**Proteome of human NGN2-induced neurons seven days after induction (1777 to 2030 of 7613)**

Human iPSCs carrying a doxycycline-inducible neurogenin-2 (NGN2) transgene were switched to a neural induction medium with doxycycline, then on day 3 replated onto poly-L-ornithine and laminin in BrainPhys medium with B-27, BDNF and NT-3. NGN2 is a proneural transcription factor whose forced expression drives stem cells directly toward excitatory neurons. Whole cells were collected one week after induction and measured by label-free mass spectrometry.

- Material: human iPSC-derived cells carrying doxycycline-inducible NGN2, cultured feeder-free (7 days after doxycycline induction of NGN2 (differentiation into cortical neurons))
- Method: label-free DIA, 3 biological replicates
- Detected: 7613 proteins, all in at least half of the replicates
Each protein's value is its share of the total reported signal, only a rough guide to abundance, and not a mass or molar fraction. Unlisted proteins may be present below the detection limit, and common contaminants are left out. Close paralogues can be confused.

| gene | protein id | description | share (ppm) | found in |
| --- | --- | --- | --- | --- |
| NUDT3 | O95989 | Diphosphoinositol polyphosphate phosphohydrolase 1 | 80 | 3/3 |
| PSMF1 | Q92530 | Proteasome inhibitor PI31 subunit | 80 | 3/3 |
| SYK | P43405 | Tyrosine-protein kinase SYK | 80 | 2/3 |
| PIP4K2C | Q8TBX8 | Phosphatidylinositol 5-phosphate 4-kinase type-2 gamma | 80 | 3/3 |
| TCEA1 | P23193 | Transcription elongation factor A protein 1 | 79 | 3/3 |
| TP53I3 | Q53FA7 | Quinone oxidoreductase PIG3 | 79 | 3/3 |
| PCBP3 | P57721 | Poly(rC)-binding protein 3 | 79 | 3/3 |
| MRPL50 | Q8N5N7 | Large ribosomal subunit protein mL50 | 79 | 3/3 |
| SLC7A5 | Q01650 | Large neutral amino acids transporter small subunit 1 | 79 | 3/3 |
| ZRANB2 | O95218 | Zinc finger Ran-binding domain-containing protein 2 | 79 | 3/3 |
| ADPRS | Q9NX46 | ADP-ribosylhydrolase ARH3 | 79 | 3/3 |
| FAF1 | Q9UNN5 | FAS-associated factor 1 | 79 | 3/3 |
| MTHFD1L | Q6UB35 | Monofunctional C1-tetrahydrofolate synthase, mitochondrial | 79 | 3/3 |
| UFL1 | O94874 | E3 UFM1-protein ligase 1 | 79 | 3/3 |
| MRPL44 | Q9H9J2 | Large ribosomal subunit protein mL44 | 79 | 3/3 |
| NXF1 | Q9UBU9 | Nuclear RNA export factor 1 | 79 | 3/3 |
| NTPCR | Q9BSD7 | Cancer-related nucleoside-triphosphatase | 79 | 3/3 |
| PFDN5 | Q99471 | Prefoldin subunit 5 | 79 | 3/3 |
| NUP54 | Q7Z3B4 | Nucleoporin p54 | 79 | 3/3 |
| XRN2 | Q9H0D6 | 5'-3' exoribonuclease 2 | 79 | 3/3 |
| LMNA | P02545 | Prelamin-A/C | 79 | 3/3 |
| MSI1 | O43347 | RNA-binding protein Musashi homolog 1 | 78 | 3/3 |
| VAPB | O95292 | Vesicle-associated membrane protein-associated protein B/C | 78 | 3/3 |
| GTPBP1 | O00178 | GTP-binding protein 1 | 78 | 3/3 |
| PDE12 | Q6L8Q7 | 2',5'-phosphodiesterase 12 | 78 | 3/3 |
| CD81 | P60033 | CD81 antigen | 78 | 3/3 |
| NDRG4 | Q9ULP0 | Protein NDRG4 | 78 | 3/3 |
| CTPS2 | Q9NRF8 | CTP synthase 2 | 78 | 3/3 |
| MRPL27 | Q9P0M9 | Large ribosomal subunit protein bL27m | 78 | 3/3 |
| GNPDA1 | P46926 | Glucosamine-6-phosphate deaminase 1 | 78 | 3/3 |
| AGPAT4 | Q9NRZ5 | 1-acyl-sn-glycerol-3-phosphate acyltransferase delta | 78 | 3/3 |
| NDUFAF3 | Q9BU61 | NADH dehydrogenase [ubiquinone] 1 alpha subcomplex assembly factor 3 | 78 | 3/3 |
| RNF7 | Q9UBF6 | RING-box protein 2 | 78 | 3/3 |
| VRK1 | Q99986 | Serine/threonine-protein kinase VRK1 | 78 | 3/3 |
| MRPS21 | P82921 | Small ribosomal subunit protein bS21m | 77 | 3/3 |
| MRPL3 | P09001 | Large ribosomal subunit protein uL3m | 77 | 3/3 |
| BDH1 | Q02338 | D-beta-hydroxybutyrate dehydrogenase, mitochondrial | 77 | 3/3 |
| CCDC47 | Q96A33 | PAT complex subunit CCDC47 | 77 | 3/3 |
| IK | Q13123 | Protein Red | 77 | 3/3 |
| PRKCI | P41743 | Protein kinase C iota type | 77 | 3/3 |
| CRK | P46108 | Adapter molecule crk | 77 | 3/3 |
| SSBP2 | P81877 | Single-stranded DNA-binding protein 2 | 77 | 3/3 |
| OGFR | Q9NZT2 | Opioid growth factor receptor | 77 | 3/3 |
| THUMPD1 | Q9NXG2 | THUMP domain-containing protein 1 | 77 | 3/3 |
| FLII | Q13045 | Protein flightless-1 homolog | 77 | 3/3 |
| DDX50 | Q9BQ39 | ATP-dependent RNA helicase DDX50 | 77 | 3/3 |
| VAC14 | Q08AM6 | Protein VAC14 homolog | 77 | 3/3 |
| MTREX | P42285 | Exosome RNA helicase MTR4 | 76 | 3/3 |
| NDUFB7 | P17568 | NADH dehydrogenase [ubiquinone] 1 beta subcomplex subunit 7 | 76 | 3/3 |
| CRAT | P43155 | Carnitine O-acetyltransferase | 76 | 3/3 |
| NECAP1 | Q8NC96 | Adaptin ear-binding coat-associated protein 1 | 76 | 3/3 |
| SNAP91 | O60641 | Clathrin coat assembly protein AP180 | 76 | 3/3 |
| CPSF1 | Q10570 | Cleavage and polyadenylation specificity factor subunit 1 | 76 | 3/3 |
| DDX42 | Q86XP3 | ATP-dependent RNA helicase DDX42 | 76 | 3/3 |
| XRCC1 | P18887 | DNA repair protein XRCC1 | 76 | 3/3 |
| REEP6 | Q96HR9 | Receptor expression-enhancing protein 6 | 76 | 3/3 |
| TMA7 | Q9Y2S6 | Translation machinery-associated protein 7 | 76 | 3/3 |
| MRPL49 | Q13405 | Large ribosomal subunit protein mL49 | 76 | 3/3 |
| RBBP7 | Q16576 | Histone-binding protein RBBP7 | 76 | 3/3 |
| CELF3 | Q5SZQ8 | CUGBP Elav-like family member 3 | 76 | 3/3 |
| SMARCD1 | Q96GM5 | SWI/SNF-related matrix-associated actin-dependent regulator of chromatin subfamily D member 1 | 76 | 3/3 |
| EIF4H | Q15056 | Eukaryotic translation initiation factor 4H | 76 | 3/3 |
| PPT2 | Q9UMR5 | Lysosomal thioesterase PPT2 | 76 | 3/3 |
| CAMK2B | Q13554 | Calcium/calmodulin-dependent protein kinase type II subunit beta | 76 | 3/3 |
| PDPR | Q8NCN5 | Pyruvate dehydrogenase phosphatase regulatory subunit, mitochondrial | 76 | 3/3 |
| MCM5 | P33992 | DNA replication licensing factor MCM5 | 75 | 3/3 |
| COASY | Q13057 | Bifunctional coenzyme A synthase | 75 | 3/3 |
| GDPD1 | Q8N9F7 | Lysophospholipase D GDPD1 | 75 | 3/3 |
| GIT1 | Q9Y2X7 | ARF GTPase-activating protein GIT1 | 75 | 3/3 |
| RPS15 | P62841 | Small ribosomal subunit protein uS19 | 75 | 3/3 |
| HDHD5 | Q9BXW7 | Haloacid dehalogenase-like hydrolase domain-containing 5 | 75 | 3/3 |
| CUL1 | Q13616 | Cullin-1 | 75 | 3/3 |
| EXOSC2 | Q13868 | Exosome complex component RRP4 | 75 | 3/3 |
| ARSB | P15848 | Arylsulfatase B | 75 | 3/3 |
| OSBP | P22059 | Oxysterol-binding protein 1 | 75 | 3/3 |
| RPS26 | P62854 | Small ribosomal subunit protein eS26 | 75 | 3/3 |
| TTYH3 | Q9C0H2 | Protein tweety homolog 3 | 75 | 3/3 |
| ACSL1 | P33121 | Long-chain-fatty-acid--CoA ligase 1 | 75 | 3/3 |
| PPIH | O43447 | Peptidyl-prolyl cis-trans isomerase H | 74 | 3/3 |
| CSK | P41240 | Tyrosine-protein kinase CSK | 74 | 3/3 |
| MCU | Q8NE86 | Calcium uniporter protein, mitochondrial | 74 | 3/3 |
| MAP6 | Q96JE9 | Microtubule-associated protein 6 | 74 | 3/3 |
| XPOT | O43592 | Exportin-T | 74 | 3/3 |
| PALS2 | Q9NZW5 | Protein PALS2 | 74 | 3/3 |
| TOR1AIP1 | Q5JTV8 | Torsin-1A-interacting protein 1 | 74 | 3/3 |
| MRPL9 | Q9BYD2 | Large ribosomal subunit protein bL9m | 74 | 3/3 |
| NDUFB8 | O95169 | NADH dehydrogenase [ubiquinone] 1 beta subcomplex subunit 8, mitochondrial | 74 | 3/3 |
| PPM1B | O75688 | Protein phosphatase 1B | 74 | 3/3 |
| PLCG1 | P19174 | 1-phosphatidylinositol 4,5-bisphosphate phosphodiesterase gamma-1 | 74 | 3/3 |
| SYNGR3 | O43761 | Synaptogyrin-3 | 74 | 3/3 |
| CDK9 | P50750 | Cyclin-dependent kinase 9 | 74 | 3/3 |
| CHMP1A | Q9HD42 | Charged multivesicular body protein 1a | 74 | 3/3 |
| NPC2 | P61916 | NPC intracellular cholesterol transporter 2 | 73 | 3/3 |
| ISOC2 | Q96AB3 | Isochorismatase domain-containing protein 2 | 73 | 3/3 |
| RRAS2 | P62070 | Ras-related protein R-Ras2 | 73 | 3/3 |
| SMARCC2 | Q8TAQ2 | SWI/SNF complex subunit SMARCC2 | 73 | 3/3 |
| SNX30 | Q5VWJ9 | Sorting nexin-30 | 73 | 3/3 |
| PLOD1 | Q02809 | Procollagen-lysine,2-oxoglutarate 5-dioxygenase 1 | 73 | 3/3 |
| NRDC | O43847 | Nardilysin | 73 | 3/3 |
| RRP1B | Q14684 | Ribosomal RNA processing protein 1 homolog B | 73 | 3/3 |
| FNTA | P49354 | Protein farnesyltransferase/geranylgeranyltransferase type-1 subunit alpha | 73 | 3/3 |
| FMNL2 | Q96PY5 | Formin-like protein 2 | 73 | 3/3 |
| DERL1 | Q9BUN8 | Derlin-1 | 72 | 3/3 |
| CADM2 | Q8N3J6 | Cell adhesion molecule 2 | 72 | 3/3 |
| GNG8 | Q9UK08 | Guanine nucleotide-binding protein G(I)/G(S)/G(O) subunit gamma-8 | 72 | 3/3 |
| CSNK1E | P49674 | Casein kinase I isoform epsilon | 72 | 3/3 |
| CYRIB | Q9NUQ9 | CYFIP-related Rac1 interactor B | 72 | 3/3 |
| ACTR10 | Q9NZ32 | Actin-related protein 10 | 72 | 3/3 |
| MSI2 | Q96DH6 | RNA-binding protein Musashi homolog 2 | 72 | 3/3 |
| RALGAPB | Q86X10 | Ral GTPase-activating protein subunit beta | 72 | 3/3 |
| AGAP3 | Q96P47 | Arf-GAP with GTPase, ANK repeat and PH domain-containing protein 3 | 72 | 3/3 |
| OXSR1 | O95747 | Serine/threonine-protein kinase OSR1 | 72 | 3/3 |
| UBE2R2 | Q712K3 | Ubiquitin-conjugating enzyme E2 R2 | 72 | 3/3 |
| DNMT3A | Q9Y6K1 | DNA (cytosine-5)-methyltransferase 3A | 72 | 3/3 |
| RBM4 | Q9BWF3 | RNA-binding protein 4 | 72 | 3/3 |
| DCUN1D5 | Q9BTE7 | DCN1-like protein 5 | 72 | 3/3 |
| CPSF2 | Q9P2I0 | Cleavage and polyadenylation specificity factor subunit 2 | 72 | 3/3 |
| RBFOX2 | O43251 | RNA binding protein fox-1 homolog 2 | 72 | 3/3 |
| DCTN4 | Q9UJW0 | Dynactin subunit 4 | 72 | 3/3 |
| WDR3 | Q9UNX4 | WD repeat-containing protein 3 | 72 | 3/3 |
| JPT2 | Q9H910 | Jupiter microtubule associated homolog 2 | 72 | 3/3 |
| CAPN2 | P17655 | Calpain-2 catalytic subunit | 72 | 3/3 |
| ELOC | Q15369 | Elongin-C | 72 | 3/3 |
| TMSB15A/TMSB15B/TMSB15C | P0CG34 | Thymosin beta-15A | 72 | 2/3 |
| LEMD2 | Q8NC56 | LEM domain-containing protein 2 | 72 | 3/3 |
| CCDC6 | Q16204 | Coiled-coil domain-containing protein 6 | 72 | 3/3 |
| PUM2 | Q8TB72 | Pumilio homolog 2 | 71 | 3/3 |
| ZMPSTE24 | O75844 | CAAX prenyl protease 1 homolog | 71 | 3/3 |
| NOC3L | Q8WTT2 | Nucleolar complex protein 3 homolog | 71 | 3/3 |
| ARMCX3 | Q9UH62 | Armadillo repeat-containing X-linked protein 3 | 71 | 3/3 |
| MPZL1 | O95297 | Myelin protein zero-like protein 1 | 71 | 3/3 |
| AP3B1 | O00203 | AP-3 complex subunit beta-1 | 71 | 3/3 |
| CDC42BPB | Q9Y5S2 | Serine/threonine-protein kinase MRCK beta | 71 | 3/3 |
| MAP2K4 | P45985 | Dual specificity mitogen-activated protein kinase kinase 4 | 71 | 3/3 |
| PPIP5K2 | O43314 | Inositol hexakisphosphate and diphosphoinositol-pentakisphosphate kinase 2 | 71 | 3/3 |
| HTT | P42858 | Huntingtin | 71 | 3/3 |
| TMX2 | Q9Y320 | Thioredoxin-related transmembrane protein 2 | 71 | 3/3 |
| PLEC | Q15149 | Plectin | 71 | 3/3 |
| RALA | P11233 | Ras-related protein Ral-A | 71 | 3/3 |
| PRKAG1 | P54619 | 5'-AMP-activated protein kinase subunit gamma-1 | 71 | 3/3 |
| SAFB | Q15424 | Scaffold attachment factor B1 | 71 | 3/3 |
| NUBP2 | Q9Y5Y2 | Cytosolic Fe-S cluster assembly factor NUBP2 | 71 | 3/3 |
| MAGT1 | Q9H0U3 | Dolichyl-diphosphooligosaccharide--protein glycosyltransferase subunit MAGT1 | 71 | 3/3 |
| KSR1 | Q8IVT5 | Kinase suppressor of Ras 1 | 71 | 3/3 |
| DCBLD2 | Q96PD2 | Discoidin, CUB and LCCL domain-containing protein 2 | 71 | 3/3 |
| SHOC2 | Q9UQ13 | Leucine-rich repeat protein SHOC-2 | 71 | 3/3 |
| MRPS6 | P82932 | Small ribosomal subunit protein bS6m | 71 | 3/3 |
| DRG1 | Q9Y295 | Developmentally-regulated GTP-binding protein 1 | 71 | 3/3 |
| RPS6KA3 | P51812 | Ribosomal protein S6 kinase alpha-3 | 71 | 3/3 |
| MTAP | Q13126 | S-methyl-5'-thioadenosine phosphorylase | 71 | 3/3 |
| ACAD8 | Q9UKU7 | Isobutyryl-CoA dehydrogenase, mitochondrial | 71 | 3/3 |
| EDC3 | Q96F86 | Enhancer of mRNA-decapping protein 3 | 70 | 3/3 |
| SNAP25 | P60880 | Synaptosomal-associated protein 25 | 70 | 3/3 |
| SLC7A1 | P30825 | High affinity cationic amino acid transporter 1 | 70 | 3/3 |
| POLR1C | O15160 | DNA-directed RNA polymerases I and III subunit RPAC1 | 70 | 3/3 |
| CPSF3 | Q9UKF6 | Cleavage and polyadenylation specificity factor subunit 3 | 70 | 3/3 |
| PPP5C | P53041 | Serine/threonine-protein phosphatase 5 | 70 | 3/3 |
| ARPP19 | P56211 | cAMP-regulated phosphoprotein 19 | 70 | 3/3 |
| SEZ6L2 | Q6UXD5 | Seizure 6-like protein 2 | 70 | 3/3 |
| USP10 | Q14694 | Ubiquitin carboxyl-terminal hydrolase 10 | 70 | 3/3 |
| CDIPT | O14735 | CDP-diacylglycerol--inositol 3-phosphatidyltransferase | 70 | 3/3 |
| HGS | O14964 | Hepatocyte growth factor-regulated tyrosine kinase substrate | 70 | 3/3 |
| AGPAT1 | Q99943 | 1-acyl-sn-glycerol-3-phosphate acyltransferase alpha | 70 | 3/3 |
| HEATR1 | Q9H583 | HEAT repeat-containing protein 1 | 70 | 3/3 |
| ILKAP | Q9H0C8 | Integrin-linked kinase-associated serine/threonine phosphatase 2C | 70 | 3/3 |
| CPLX2 | Q6PUV4 | Complexin-2 | 69 | 3/3 |
| MCCC2 | Q9HCC0 | Methylcrotonoyl-CoA carboxylase beta chain, mitochondrial | 69 | 3/3 |
| PIP4P2 | Q8N4L2 | Type 2 phosphatidylinositol 4,5-bisphosphate 4-phosphatase | 69 | 3/3 |
| UCHL3 | P15374 | Ubiquitin carboxyl-terminal hydrolase isozyme L3 | 69 | 3/3 |
| COX20 | Q5RI15 | Cytochrome c oxidase assembly protein COX20, mitochondrial | 69 | 3/3 |
| EIF2B1 | Q14232 | Translation initiation factor eIF2B subunit alpha | 69 | 3/3 |
| BPHL | Q86WA6 | Serine hydrolase BPHL | 69 | 3/3 |
| GBF1 | Q92538 | Golgi-specific brefeldin A-resistance guanine nucleotide exchange factor 1 | 69 | 3/3 |
| SMU1 | Q2TAY7 | WD40 repeat-containing protein SMU1 | 69 | 3/3 |
| SLC27A4 | Q6P1M0 | Long-chain fatty acid transport protein 4 | 69 | 3/3 |
| POLDIP2 | Q9Y2S7 | Polymerase delta-interacting protein 2 | 69 | 3/3 |
| CIAO1 | O76071 | Probable cytosolic iron-sulfur protein assembly protein CIAO1 | 69 | 3/3 |
| SNW1 | Q13573 | SNW domain-containing protein 1 | 69 | 3/3 |
| STRBP | Q96SI9 | Spermatid perinuclear RNA-binding protein | 69 | 3/3 |
| MDK | P21741 | Midkine | 69 | 3/3 |
| CARS2 | Q9HA77 | Probable cysteine--tRNA ligase, mitochondrial | 69 | 3/3 |
| CDH2 | P19022 | Cadherin-2 | 69 | 3/3 |
| EXOSC8 | Q96B26 | Exosome complex component RRP43 | 69 | 3/3 |
| PRPS2 | P11908 | Ribose-phosphate pyrophosphokinase 2 | 69 | 3/3 |
| SCN2A | Q99250 | Sodium channel protein type 2 subunit alpha | 69 | 3/3 |
| TUSC3 | Q13454 | Dolichyl-diphosphooligosaccharide--protein glycosyltransferase subunit TUSC3 | 68 | 3/3 |
| TSPAN3 | O60637 | Tetraspanin-3 | 68 | 2/3 |
| IWS1 | Q96ST2 | Protein IWS1 homolog | 68 | 3/3 |
| ADSL | P30566 | Adenylosuccinate lyase | 68 | 3/3 |
| TJP1 | Q07157 | Tight junction protein 1 | 68 | 3/3 |
| RABGAP1 | Q9Y3P9 | Rab GTPase-activating protein 1 | 68 | 3/3 |
| VAT1L | Q9HCJ6 | Synaptic vesicle membrane protein VAT-1 homolog-like | 68 | 3/3 |
| MSMO1 | Q15800 | Methylsterol monooxygenase 1 | 68 | 3/3 |
| MIA3 | Q5JRA6 | Transport and Golgi organization protein 1 homolog | 68 | 3/3 |
| TP53RK | Q96S44 | EKC/KEOPS complex subunit TP53RK | 68 | 3/3 |
| EXOC1 | Q9NV70 | Exocyst complex component 1 | 68 | 3/3 |
| SUN1 | O94901 | SUN domain-containing protein 1 | 68 | 3/3 |
| NCOA5 | Q9HCD5 | Nuclear receptor coactivator 5 | 68 | 3/3 |
| TSFM | P43897 | Elongation factor Ts, mitochondrial | 68 | 3/3 |
| GSK3A | P49840 | Glycogen synthase kinase-3 alpha | 68 | 3/3 |
| SON | P18583 | Protein SON | 68 | 3/3 |
| FTO | Q9C0B1 | Alpha-ketoglutarate-dependent dioxygenase FTO | 68 | 3/3 |
| RAB3A | P20336 | Ras-related protein Rab-3A | 68 | 3/3 |
| POLR2B | P30876 | DNA-directed RNA polymerase II subunit RPB2 | 68 | 3/3 |
| ARID3A | Q99856 | AT-rich interactive domain-containing protein 3A | 68 | 3/3 |
| GLYR1 | Q49A26 | Cytokine-like nuclear factor N-PAC | 68 | 3/3 |
| MRPS10 | P82664 | Small ribosomal subunit protein uS10m | 68 | 3/3 |
| XPO5 | Q9HAV4 | Exportin-5 | 68 | 3/3 |
| EXOSC6 | Q5RKV6 | Exosome complex component MTR3 | 68 | 3/3 |
| ESYT2 | A0FGR8 | Extended synaptotagmin-2 | 68 | 3/3 |
| UQCC1 | Q9NVA1 | Ubiquinol-cytochrome c reductase complex assembly factor 1 | 67 | 3/3 |
| DLL3 | Q9NYJ7 | Delta-like protein 3 | 67 | 3/3 |
| COA3 | Q9Y2R0 | Cytochrome c oxidase assembly factor 3 homolog, mitochondrial | 67 | 3/3 |
| PPP1R18 | Q6NYC8 | Phostensin | 67 | 3/3 |
| FLAD1 | Q8NFF5 | FAD synthase | 67 | 3/3 |
| PPIL3 | Q9H2H8 | Peptidyl-prolyl cis-trans isomerase-like 3 | 67 | 3/3 |
| ATP5MJ | P56378 | ATP synthase F(0) complex subunit j, mitochondrial | 67 | 3/3 |
| NBEA | Q8NFP9 | Neurobeachin | 67 | 3/3 |
| ABI1 | Q8IZP0 | Abl interactor 1 | 67 | 3/3 |
| TRAPPC5 | Q8IUR0 | Trafficking protein particle complex subunit 5 | 67 | 3/3 |
| TOMM5 | Q8N4H5 | Mitochondrial import receptor subunit TOM5 homolog | 67 | 3/3 |
| SEC61A2 | Q9H9S3 | Protein transport protein Sec61 subunit alpha isoform 2 | 67 | 3/3 |
| LNPK | Q9C0E8 | Endoplasmic reticulum junction formation protein lunapark | 67 | 3/3 |
| MAN2B1 | O00754 | Lysosomal alpha-mannosidase | 67 | 3/3 |
| HCCS | P53701 | Holocytochrome c-type synthase | 67 | 3/3 |
| PTPN23 | Q9H3S7 | Tyrosine-protein phosphatase non-receptor type 23 | 67 | 3/3 |
| NUDT16L1 | Q9BRJ7 | Tudor-interacting repair regulator protein | 67 | 3/3 |
| TRAPPC4 | Q9Y296 | Trafficking protein particle complex subunit 4 | 67 | 3/3 |
| RAB4A | P20338 | Ras-related protein Rab-4A | 66 | 3/3 |
| CSTF2 | P33240 | Cleavage stimulation factor subunit 2 | 66 | 3/3 |
| CEBPZ | Q03701 | CCAAT/enhancer-binding protein zeta | 66 | 3/3 |
| ACSS2 | Q9NR19 | Acetyl-coenzyme A synthetase, cytoplasmic | 66 | 3/3 |
| ELP1 | O95163 | Elongator complex protein 1 | 66 | 3/3 |
| GTF3C2 | Q8WUA4 | General transcription factor 3C polypeptide 2 | 66 | 3/3 |
| AGRN | O00468 | Agrin | 66 | 3/3 |
| ATP6AP2 | O75787 | Renin receptor | 66 | 3/3 |
| TOM1 | O60784 | Target of Myb1 membrane trafficking protein | 66 | 3/3 |
| PACS1 | Q6VY07 | Phosphofurin acidic cluster sorting protein 1 | 66 | 3/3 |
| JUP | P14923 | Junction plakoglobin | 66 | 3/3 |
| DHX8 | Q14562 | ATP-dependent RNA helicase DHX8 | 66 | 3/3 |
| SLC1A5 | Q15758 | Neutral amino acid transporter B(0) | 66 | 3/3 |
| EXOC2 | Q96KP1 | Exocyst complex component 2 | 66 | 3/3 |
| BCL2L13 | Q9BXK5 | Bcl-2-like protein 13 | 66 | 3/3 |
| HINT2 | Q9BX68 | Adenosine 5'-monophosphoramidase HINT2 | 66 | 3/3 |
| FARP1 | Q9Y4F1 | FERM, ARHGEF and pleckstrin domain-containing protein 1 | 65 | 3/3 |
| RABL3 | Q5HYI8 | Rab-like protein 3 | 65 | 3/3 |
| RBM12B | Q8IXT5 | RNA-binding protein 12B | 65 | 3/3 |
| YTHDF3 | Q7Z739 | YTH domain-containing family protein 3 | 65 | 3/3 |
| SCAMP1 | O15126 | Secretory carrier-associated membrane protein 1 | 65 | 3/3 |
| ILK | Q13418 | Scaffold protein ILK | 65 | 3/3 |
| AKT1 | P31749 | RAC-alpha serine/threonine-protein kinase | 65 | 3/3 |
| GTF3C4 | Q9UKN8 | General transcription factor 3C polypeptide 4 | 65 | 3/3 |
| PTPRG | P23470 | Receptor-type tyrosine-protein phosphatase gamma | 65 | 3/3 |
| ARID1B | Q8NFD5 | AT-rich interactive domain-containing protein 1B | 65 | 3/3 |